## Macaca mulatta FAHD2A (Fumarylacetoacetate hydrolase domain containing 2A)

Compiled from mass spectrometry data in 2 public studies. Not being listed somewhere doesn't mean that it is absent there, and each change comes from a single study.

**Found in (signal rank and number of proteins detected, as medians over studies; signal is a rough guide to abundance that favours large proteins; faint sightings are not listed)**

  pancreas	#140 of 5300 (1 study)
  liver	#390 of 4900 (1 study)
  thymus	#470 of 6800 (1 study)
  adrenal gland	#480 of 7100 (1 study)
  kidney	#480 of 5900 (1 study)
  thyroid gland	#490 of 5000 (1 study)
  heart	#430 of 3300 (1 study)
  hypothalamus	#600 of 6100 (1 study)
  fallopian tube	#620 of 6400 (1 study)
  superior temporal gyrus	#640 of 6000 (1 study)
  supramarginal gyrus	#680 of 6200 (1 study)
  hippocampus	#700 of 5800 (1 study)
  aortic arch	#640 of 4800 (1 study)
  frontal pole	#770 of 6000 (1 study)
  carotid artery	#700 of 4500 (1 study)
  femoral artery	#660 of 3500 (1 study)
  ovary	#760 of 4400 (1 study)
  skin of back	#870 of 5300 (1 study)
  uterus	#920 of 4800 (1 study)
  pituitary gland	#1200 of 7200 (1 study)
  cecum	#1200 of 6500 (1 study)
  stomach	#1300 of 6600 (1 study)
  spleen	#1300 of 6400 (1 study)
  lung	#1300 of 6200 (1 study)
  ileocecum	#1200 of 5300 (1 study)
  femoral vein	#960 of 3300 (1 study)
  primary visual cortex	#620 of 1200 (1 study)
  skeletal muscle	#810 of 2000 (1 study)
  dorsolateral prefrontal cortex	#630 of 1100 (1 study)
  entorhinal cortex	#700 of 1300 (1 study)
  duodenum	#1600 of 5900 (1 study)
  facial skin	#1500 of 3400 (1 study)